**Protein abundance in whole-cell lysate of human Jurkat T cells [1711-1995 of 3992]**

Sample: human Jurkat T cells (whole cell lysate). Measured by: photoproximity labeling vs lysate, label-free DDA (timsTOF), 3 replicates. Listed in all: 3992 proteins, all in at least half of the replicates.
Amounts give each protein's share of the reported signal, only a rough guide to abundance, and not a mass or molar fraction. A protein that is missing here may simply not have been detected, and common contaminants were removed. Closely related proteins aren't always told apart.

Rank	Gene	Name	Abundance (ppm)
1711	ACSS1	Acetyl-coenzyme A synthetase 2-like, mitochondrial	92
1712	USP10	Ubiquitin carboxyl-terminal hydrolase 10	92
1713	CCDC6	Coiled-coil domain-containing protein 6	92
1714	UTP4	U3 small nucleolar RNA-associated protein 4 homolog	92
1715	COPS5	COP9 signalosome complex subunit 5	92
1716	SIN3A	Paired amphipathic helix protein Sin3a	92
1717	LRRC40	Leucine-rich repeat-containing protein 40	92
1718	TIGAR	Fructose-2,6-bisphosphatase TIGAR	92
1719	CDC73	Parafibromin	91
1720	SKA3	Spindle and kinetochore-associated protein 3	91
1721	NHP2	H/ACA ribonucleoprotein complex subunit 2	91
1722	PKN1	Serine/threonine-protein kinase N1	91
1723	RRS1	Ribosome biogenesis regulatory protein homolog	91
1724	GTF3C5	General transcription factor 3C polypeptide 5	91
1725	STIM1	Stromal interaction molecule 1	91
1726	LZTFL1	Leucine zipper transcription factor-like protein 1	91
1727	A8MVJ9	Putative histone PARylation factor 1-like	91
1728	MRE11	Double-strand break repair protein MRE11	91
1729	UBE2A	Ubiquitin-conjugating enzyme E2 A	91
1730	XRCC1	DNA repair protein XRCC1	91
1731	WDR70	WD repeat-containing protein 70	91
1732	TUBB3	Tubulin beta-3 chain	91
1733	GIMAP1	GTPase IMAP family member 1	91
1734	ILVBL	2-hydroxyacyl-CoA lyase 2	90
1735	CPVL	Probable serine carboxypeptidase CPVL	90
1736	ARHGAP15	Rho GTPase-activating protein 15	90
1737	PCM1	Pericentriolar material 1 protein	90
1738	KLC1	Kinesin light chain 1	90
1739	RCOR1	REST corepressor 1	90
1740	PRP4K	Serine/threonine-protein kinase PRP4 homolog	90
1741	ESS2	Splicing factor ESS-2 homolog	90
1742	GSTK1	Glutathione S-transferase kappa 1	90
1743	HDHD5	Haloacid dehalogenase-like hydrolase domain-containing 5	90
1744	PPP4R2	Serine/threonine-protein phosphatase 4 regulatory subunit 2	90
1745	DEF6	Differentially expressed in FDCP 6 homolog	89
1746	KIF4A	Chromosome-associated kinesin KIF4A	89
1747	UBE3A	Ubiquitin-protein ligase E3A	89
1748	UBE2R2	Ubiquitin-conjugating enzyme E2 R2	89
1749	NUDT1	Oxidized purine nucleoside triphosphate hydrolase	89
1750	LSM2	U6 snRNA-associated Sm-like protein LSm2	89
1751	BABAM2	BRISC and BRCA1-A complex member 2	89
1752	NPLOC4	Nuclear protein localization protein 4 homolog	89
1753	GINS3	DNA replication complex GINS protein PSF3	89
1754	KRR1	KRR1 small subunit processome component homolog	89
1755	PRRC2C	Protein PRRC2C	89
1756	UBAP2	Ubiquitin-associated protein 2	89
1757	ARFIP1	Arfaptin-1	89
1758	IREB2	Iron-responsive element-binding protein 2	89
1759	SLC7A5	Large neutral amino acids transporter small subunit 1	89
1760	CAPNS1	Calpain small subunit 1	89
1761	RDX	Radixin	88
1762	TERF2	Telomeric repeat-binding factor 2	88
1763	NUDT3	Diphosphoinositol polyphosphate phosphohydrolase 1	88
1764	HCCS	Holocytochrome c-type synthase	88
1765	CPSF3	Cleavage and polyadenylation specificity factor subunit 3	88
1766	ZNF148	Zinc finger protein 148	88
1767	GAPVD1	GTPase-activating protein and VPS9 domain-containing protein 1	87
1768	BAG6	Large proline-rich protein BAG6	87
1769	DHX8	ATP-dependent RNA helicase DHX8	87
1770	CAMLG	Guided entry of tail-anchored proteins factor CAMLG	87
1771	PPIG	Peptidyl-prolyl cis-trans isomerase G	87
1772	C5orf22	UPF0489 protein C5orf22	87
1773	PRKAB1	5'-AMP-activated protein kinase subunit beta-1	87
1774	PUM3	Pumilio homolog 3	87
1775	FNTA	Protein farnesyltransferase/geranylgeranyltransferase type-1 subunit alpha	87
1776	DDX20	Probable ATP-dependent RNA helicase DDX20	87
1777	DTYMK	Thymidylate kinase	86
1778	COTL1	Coactosin-like protein	86
1779	MMAB	Corrinoid adenosyltransferase MMAB	86
1780	AP3D1	AP-3 complex subunit delta-1	86
1781	MAP4K4	Mitogen-activated protein kinase kinase kinase kinase 4	86
1782	ACYP1	Acylphosphatase-1	86
1783	RBM42	RNA-binding protein 42	86
1784	PUS7	Pseudouridylate synthase 7 homolog	86
1785	RTF2	Replication termination factor 2	86
1786	WDHD1	WD repeat and HMG-box DNA-binding protein 1	86
1787	DHX36	ATP-dependent DNA/RNA helicase DHX36	86
1788	UBR7	Putative E3 ubiquitin-protein ligase UBR7	86
1789	IDH3B	Isocitrate dehydrogenase [NAD] subunit beta, mitochondrial	86
1790	DGKA	Diacylglycerol kinase alpha	86
1791	SLC16A1	Monocarboxylate transporter 1	86
1792	TUBA8	Tubulin alpha-8 chain	86
1793	COPG2	Coatomer subunit gamma-2	86
1794	PPP6C	Serine/threonine-protein phosphatase 6 catalytic subunit	86
1795	EPS15L1	Epidermal growth factor receptor substrate 15-like 1	86
1796	CCDC47	PAT complex subunit CCDC47	85
1797	MRGBP	MRG/MORF4L-binding protein	85
1798	NDUFS2	NADH dehydrogenase [ubiquinone] iron-sulfur protein 2, mitochondrial	85
1799	CIAO2B	Cytosolic iron-sulfur assembly component 2B	85
1800	TRIP13	Pachytene checkpoint protein 2 homolog	85
1801	TWF2	Twinfilin-2	85
1802	AP2A2	AP-2 complex subunit alpha-2	85
1803	MVB12A	Multivesicular body subunit 12A	85
1804	TM9SF2	Transmembrane 9 superfamily member 2	85
1805	MAP3K4	Mitogen-activated protein kinase kinase kinase 4	85
1806	EIF2AK2	Interferon-induced, double-stranded RNA-activated protein kinase	85
1807	ADK	Adenosine kinase	85
1808	SIX3	Homeobox protein SIX3	85
1809	RBM22	Pre-mRNA-splicing factor RBM22	85
1810	INPP4A	Inositol polyphosphate-4-phosphatase type I A	85
1811	TBC1D15	TBC1 domain family member 15	85
1812	FECH	Ferrochelatase, mitochondrial	85
1813	PPIL3	Peptidyl-prolyl cis-trans isomerase-like 3	84
1814	POLR2J	DNA-directed RNA polymerase II subunit RPB11-a	84
1815	NSUN5	28S rRNA (cytosine-C(5))-methyltransferase	84
1816	BRAT1	Integrator complex assembly factor BRAT1	84
1817	ATG7	Ubiquitin-like modifier-activating enzyme ATG7	84
1818	SEPTIN11	Septin-11	84
1819	NDUFAF2	NADH dehydrogenase [ubiquinone] 1 alpha subcomplex assembly factor 2	84
1820	CCDC86	Coiled-coil domain-containing protein 86	84
1821	DIMT1	Dimethyladenosine transferase	84
1822	PSMB10	Proteasome subunit beta type-10	84
1823	CRYBG1	Beta/gamma crystallin domain-containing protein 1	84
1824	PPP2R5D	Serine/threonine-protein phosphatase 2A 56 kDa regulatory subunit delta isoform	84
1825	DCUN1D1	DCN1-like protein 1	84
1826	ARFGAP1	ADP-ribosylation factor GTPase-activating protein 1	84
1827	ATP13A1	Endoplasmic reticulum transmembrane helix translocase	83
1828	TFAM	Transcription factor A, mitochondrial	83
1829	QTRT2	Queuine tRNA-ribosyltransferase accessory subunit 2	83
1830	ACSL4	Long-chain-fatty-acid--CoA ligase 4	83
1831	RAVER1	Ribonucleoprotein PTB-binding 1	83
1832	TMX2	Thioredoxin-related transmembrane protein 2	83
1833	POLR1D	DNA-directed RNA polymerases I and III subunit RPAC2	83
1834	KPNA6	Importin subunit alpha-7	83
1835	PSMG2	Proteasome assembly chaperone 2	83
1836	WAPL	Wings apart-like protein homolog	82
1837	VAV1	Proto-oncogene vav	82
1838	LSS	Lanosterol synthase	82
1839	TRAPPC3	Trafficking protein particle complex subunit 3	82
1840	ATP6V1B1	V-type proton ATPase subunit B, kidney isoform	82
1841	ARHGEF7	Rho guanine nucleotide exchange factor 7	82
1842	CRYZ	Quinone oxidoreductase	82
1843	THOC6	THO complex subunit 6	82
1844	AHNAK2	Protein AHNAK2	82
1845	RDH11	Retinol dehydrogenase 11	82
1846	VPS26A	Vacuolar protein sorting-associated protein 26A	82
1847	SLTM	SAFB-like transcription modulator	82
1848	MCMBP	Mini-chromosome maintenance complex-binding protein	82
1849	FANCI	Fanconi anemia group I protein	81
1850	PDCD10	Programmed cell death protein 10	81
1851	AAAS	Aladin	81
1852	NOL10	Nucleolar protein 10	81
1853	CFDP1	Craniofacial development protein 1	81
1854	PRMT7	Protein arginine N-methyltransferase 7	81
1855	UTP14C	U3 small nucleolar RNA-associated protein 14 homolog C	81
1856	GATAD2B	Transcriptional repressor p66-beta	81
1857	RRP15	RRP15-like protein	81
1858	ZW10	Centromere/kinetochore protein zw10 homolog	81
1859	CDK5RAP3	CDK5 regulatory subunit-associated protein 3	81
1860	STRN	Striatin	81
1861	PDCL3	Phosducin-like protein 3	81
1862	ZC3H4	Zinc finger CCCH domain-containing protein 4	81
1863	LIN7C	Protein lin-7 homolog C	81
1864	GIT2	ARF GTPase-activating protein GIT2	81
1865	GLYR1	Cytokine-like nuclear factor N-PAC	81
1866	RPF2	Ribosome production factor 2 homolog	81
1867	GGH	Gamma-glutamyl hydrolase	81
1868	ANKHD1	Ankyrin repeat and KH domain-containing protein 1	81
1869	WBP2	WW domain-binding protein 2	80
1870	UFD1	Ubiquitin recognition factor in ER-associated degradation protein 1	80
1871	MTCH2	Mitochondrial carrier homolog 2	80
1872	GINS2	DNA replication complex GINS protein PSF2	80
1873	RAD51	DNA repair protein RAD51 homolog 1	80
1874	LZIC	Protein LZIC	80
1875	CLIP1	CAP-Gly domain-containing linker protein 1	80
1876	COA6	Cytochrome c oxidase assembly factor 6 homolog	80
1877	UBXN7	UBX domain-containing protein 7	80
1878	MRPS35	Small ribosomal subunit protein mS35	80
1879	NOL6	Nucleolar protein 6	80
1880	SSR1	Translocon-associated protein subunit alpha	80
1881	GTPBP1	GTP-binding protein 1	80
1882	PREB	Guanine nucleotide-exchange factor SEC12	80
1883	NCOA5	Nuclear receptor coactivator 5	80
1884	ACBD3	Golgi resident protein GCP60	80
1885	EHD4	EH domain-containing protein 4	80
1886	SDF2L1	Stromal cell-derived factor 2-like protein 1	79
1887	CSTF1	Cleavage stimulation factor subunit 1	79
1888	RAB5A	Ras-related protein Rab-5A	79
1889	NXF1	Nuclear RNA export factor 1	79
1890	EIF2D	Eukaryotic translation initiation factor 2D	79
1891	ETNK1	Ethanolamine kinase 1	79
1892	PPP1CA	Serine/threonine-protein phosphatase PP1-alpha catalytic subunit	79
1893	NDUFS7	NADH dehydrogenase [ubiquinone] iron-sulfur protein 7, mitochondrial	79
1894	NOM1	Nucleolar MIF4G domain-containing protein 1	79
1895	SYAP1	Synapse-associated protein 1	78
1896	PDXP	Chronophin	78
1897	NELFB	Negative elongation factor B	78
1898	SUPT5H	Transcription elongation factor SPT5	78
1899	CDK5	Cyclin-dependent kinase 5	78
1900	UBE2L6	Ubiquitin/ISG15-conjugating enzyme E2 L6	78
1901	PCID2	PCI domain-containing protein 2	78
1902	GTF2F1	General transcription factor IIF subunit 1	78
1903	CCNB1	G2/mitotic-specific cyclin-B1	78
1904	TRRAP	Transformation/transcription domain-associated protein	78
1905	NMT2	Glycylpeptide N-tetradecanoyltransferase 2	78
1906	NDUFB10	NADH dehydrogenase [ubiquinone] 1 beta subcomplex subunit 10	78
1907	DHPS	Deoxyhypusine synthase	77
1908	SCCPDH	Saccharopine dehydrogenase-like oxidoreductase	77
1909	CISD1	CDGSH iron-sulfur domain-containing protein 1	77
1910	ICAM2	Intercellular adhesion molecule 2	77
1911	ARFGAP3	ADP-ribosylation factor GTPase-activating protein 3	77
1912	LPCAT1	Lysophosphatidylcholine acyltransferase 1	77
1913	FSIP2	Fibrous sheath-interacting protein 2	77
1914	DCP1A	mRNA-decapping enzyme 1A	77
1915	SARS2	Serine--tRNA ligase, mitochondrial	77
1916	PELO	Protein pelota homolog	77
1917	TUBGCP2	Gamma-tubulin complex component 2	77
1918	EXOC4	Exocyst complex component 4	77
1919	KCMF1	E3 ubiquitin-protein ligase KCMF1	76
1920	PACSIN2	Protein kinase C and casein kinase substrate in neurons protein 2	76
1921	BMS1	Ribosome biogenesis protein BMS1 homolog	76
1922	TPX2	Targeting protein for Xklp2	76
1923	YARS2	Tyrosine--tRNA ligase, mitochondrial	76
1924	CDK2	Cyclin-dependent kinase 2	76
1925	GFUS	GDP-L-fucose synthase	76
1926	ALDH4A1	Delta-1-pyrroline-5-carboxylate dehydrogenase, mitochondrial	76
1927	EIF2B1	Translation initiation factor eIF2B subunit alpha	76
1928	HACD3	Very-long-chain (3R)-3-hydroxyacyl-CoA dehydratase 3	76
1929	XAB2	Pre-mRNA-splicing factor SYF1	76
1930	PPAN	Suppressor of SWI4 1 homolog	76
1931	NCKAP1L	Nck-associated protein 1-like	76
1932	APIP	Methylthioribulose-1-phosphate dehydratase	76
1933	GIT1	ARF GTPase-activating protein GIT1	76
1934	ZFR	Zinc finger RNA-binding protein	76
1935	RAC2	Ras-related C3 botulinum toxin substrate 2	76
1936	KIFC1	Kinesin-like protein KIFC1	76
1937	RAD21	Double-strand-break repair protein rad21 homolog	75
1938	VAMP2	Vesicle-associated membrane protein 2	75
1939	INTS9	Integrator complex subunit 9	75
1940	LTV1	Protein LTV1 homolog	75
1941	CDC27	Cell division cycle protein 27 homolog	75
1942	CMSS1	Protein CMSS1	75
1943	PRPSAP1	Phosphoribosyl pyrophosphate synthase-associated protein 1	75
1944	TRMT61A	tRNA (adenine(58)-N(1))-methyltransferase catalytic subunit TRMT61A	75
1945	SDCBP	Syntenin-1	75
1946	SMCHD1	Structural maintenance of chromosomes flexible hinge domain-containing protein 1	75
1947	SPCS1	Signal peptidase complex subunit 1	75
1948	RNF113A	E3 ubiquitin-protein ligase RNF113A	75
1949	ERGIC1	Endoplasmic reticulum-Golgi intermediate compartment protein 1	75
1950	DDX56	Probable ATP-dependent RNA helicase DDX56	75
1951	DCUN1D5	DCN1-like protein 5	75
1952	SNAP29	Synaptosomal-associated protein 29	75
1953	EIF4E2	Eukaryotic translation initiation factor 4E type 2	75
1954	ARL6IP4	ADP-ribosylation factor-like protein 6-interacting protein 4	75
1955	RANBP3	Ran-binding protein 3	74
1956	DFFB	DNA fragmentation factor subunit beta	74
1957	VIRMA	Protein virilizer homolog	74
1958	PCDHGB2	Protocadherin gamma-B2	74
1959	MEN1	Menin	74
1960	CELF1	CUGBP Elav-like family member 1	74
1961	RHOC	Rho-related GTP-binding protein RhoC	74
1962	CHTF18	Chromosome transmission fidelity protein 18 homolog	74
1963	UBE2Q1	Ubiquitin-conjugating enzyme E2 Q1	74
1964	DDX41	Probable ATP-dependent RNA helicase DDX41	74
1965	NFU1	NFU1 iron-sulfur cluster scaffold homolog, mitochondrial	74
1966	BCKDHB	2-oxoisovalerate dehydrogenase subunit beta, mitochondrial	74
1967	WDR82	WD repeat-containing protein 82	74
1968	RPA3	Replication protein A 14 kDa subunit	74
1969	MOV10	Helicase MOV-10	74
1970	ASPSCR1	Tether containing UBX domain for GLUT4	74
1971	CASP6	Caspase-6	74
1972	CASP8	Caspase-8	74
1973	ATAD2	ATPase family AAA domain-containing protein 2	74
1974	MAP7D1	MAP7 domain-containing protein 1	74
1975	EPPK1	Epiplakin	74
1976	ATG4B	Cysteine protease ATG4B	73
1977	COLGALT1	Procollagen galactosyltransferase 1	73
1978	PTPN7	Tyrosine-protein phosphatase non-receptor type 7	73
1979	CPT2	Carnitine O-palmitoyltransferase 2, mitochondrial	73
1980	MCCC2	Methylcrotonoyl-CoA carboxylase beta chain, mitochondrial	73
1981	ZCCHC8	Zinc finger CCHC domain-containing protein 8	73
1982	MMUT	Methylmalonyl-CoA mutase, mitochondrial	73
1983	HIBADH	3-hydroxyisobutyrate dehydrogenase, mitochondrial	72
1984	NUP88	Nuclear pore complex protein Nup88	72
1985	PPIL1	Peptidyl-prolyl cis-trans isomerase-like 1	72
1986	FAM114A2	Protein FAM114A2	72
1987	EIPR1	EARP and GARP complex-interacting protein 1	72
1988	PITPNB	Phosphatidylinositol transfer protein beta isoform	72
1989	HAUS6	HAUS augmin-like complex subunit 6	72
1990	TP53BP1	TP53-binding protein 1	72
1991	SRSF12	Serine/arginine-rich splicing factor 12	72
1992	CPOX	Oxygen-dependent coproporphyrinogen-III oxidase, mitochondrial	71
1993	GMPPB	Mannose-1-phosphate guanylyltransferase catalytic subunit beta	71
1994	HSPBP1	Hsp70-binding protein 1	71
1995	CETN2	Centrin-2	71